# Equus caballus LOC100051754, Prothymosin alpha

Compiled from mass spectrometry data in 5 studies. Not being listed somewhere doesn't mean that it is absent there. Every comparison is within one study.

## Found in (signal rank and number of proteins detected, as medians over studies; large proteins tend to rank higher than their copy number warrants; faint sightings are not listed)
- common digital extensor tendon; rank 64 of 3800 (1 study)
- superficial digital flexor tendon; rank 71 of 4600 (1 study)
- deep digital flexor tendon; rank 79 of 3900 (1 study)
- articular cartilage; rank 130 of 3000 (1 study)
- uterine fluid; rank 220 of 360 (1 study)
- synovial fluid; rank 440 of 670 (1 study)
- myofibroblasts; rank 1100 of 3200 (1 study)